== BcDNA.GH08860 (Tps1), Drosophila melanogaster ==

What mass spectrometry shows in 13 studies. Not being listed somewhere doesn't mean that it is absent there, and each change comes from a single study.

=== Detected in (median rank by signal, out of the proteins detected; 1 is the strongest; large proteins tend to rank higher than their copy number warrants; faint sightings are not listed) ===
- female reproductive tract [rank 67 of 1700 (1 study)]
- head [rank 170 of 5300 (3 studies, 75 to 300)]
- whole body [rank 160 of 3100 (3 studies, 140 to 250)]
- larva [rank 490 of 5100 (2 studies, 350 to 620)]
- male accessory gland [rank 270 of 1500 (1 study)]
- flight muscle [rank 340 of 2200 (1 study)]
- prepupa [rank 640 of 6900 (1 study)]
- testis [rank 780 of 5700 (1 study)]

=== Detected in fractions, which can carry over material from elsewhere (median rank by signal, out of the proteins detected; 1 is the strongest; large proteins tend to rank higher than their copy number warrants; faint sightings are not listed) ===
- brain, mitochondria [rank 600 of 2000 (1 study)]

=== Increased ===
- dissected guts of adult male Drosophila melanogaster | P. entomophila infection (6 h) vs uninfected | 1.5x (n=5)
- dissected guts of adult male Drosophila melanogaster | P. entomophila infection (16 h) vs uninfected | 1.8x (n=5)
- dissected guts of adult female Drosophila melanogaster | P. entomophila infection (16 h) vs uninfected | 1.6x (n=5)

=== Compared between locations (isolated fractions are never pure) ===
- Drosophila melanogaster | jump muscle vs flight muscle | 1.8x lower (n=2)